## Xenopus laevis LOC100036984 (General transcription and DNA repair factor IIH helicase subunit XPB)

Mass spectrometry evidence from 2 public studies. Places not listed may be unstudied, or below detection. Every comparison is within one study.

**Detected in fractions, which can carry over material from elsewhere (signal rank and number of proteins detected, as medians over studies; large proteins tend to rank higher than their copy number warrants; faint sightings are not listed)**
egg extract, chromatin | no. 290 of 1200 (1 study)

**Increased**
sperm chromatin re-isolated from Xenopus laevis egg extract | UV-C irradiated DNA vs untreated DNA | 3.3-fold (n=4)
chromatin-bound proteins from sperm chromatin incubated in Xenopus laevis egg extract | UV-C (2000 J/m2) treated vs untreated sperm chromatin, both in mock-depleted extract | 2.2-fold (n=4)